Saccharomyces cerevisiae PPA2, Inorganic pyrophosphatase, mitochondrial

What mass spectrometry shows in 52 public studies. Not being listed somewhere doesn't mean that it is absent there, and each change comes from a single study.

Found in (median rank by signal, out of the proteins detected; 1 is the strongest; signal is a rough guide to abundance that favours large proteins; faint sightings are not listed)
  cultured cells	rank 1800 of 3800 (42 studies, middle half 1400 to 2300)

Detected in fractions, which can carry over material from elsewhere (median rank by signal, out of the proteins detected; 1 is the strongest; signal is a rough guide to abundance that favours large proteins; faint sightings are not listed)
  cultured cells, nucleus	rank 660 of 3300 (1 study)
  cultured cells, mitochondria	rank 600 of 2600 (7 studies, 190 to 890)

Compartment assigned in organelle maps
  mitochondrion	yeast cells

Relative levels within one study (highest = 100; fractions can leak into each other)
  fractions of cultured cells: 3,000 g pellet 100, 1,000 g pellet 74, 6,000 g pellet 41, 12,000 g pellet 8

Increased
  Saccharomyces cerevisiae chemostat cultures at dilution rate 0.2 per hour | nitrogen limitation (C/N 50) vs carbon limitation | 1.5× (n=2)
  Saccharomyces cerevisiae cells | Hsf1 depletion with Msn2/Msn4 deletion vs wild type, at 42 °C for 60 min | 1.7× (n=3)
  clarified lysate of Saccharomyces cerevisiae BY4742 cells from log-phase culture | desiccated and rehydrated soluble fraction vs total lysate | 1.7× (n=3)
  Saccharomyces cerevisiae cells | ethanol vs glucose as carbon source, wild type | 2.2× (n=4)
  whole cells of Saccharomyces cerevisiae strain BY4741 | oleate vs glucose as carbon source | 1.5× (n=4)

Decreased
  Saccharomyces cerevisiae BY4741 yeast cells | spe1 deletion vs wild type, both under 6 h nitrogen starvation | 2.2× (n=4)

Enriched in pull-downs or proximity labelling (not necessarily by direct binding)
  streptavidin pull-downs of biotinylated proteins from isolated mitochondria of Saccharomyces cerevisiae | intermembrane space APEX vs no APEX, wild type | quantified only in WT IMS-APEX (n=4)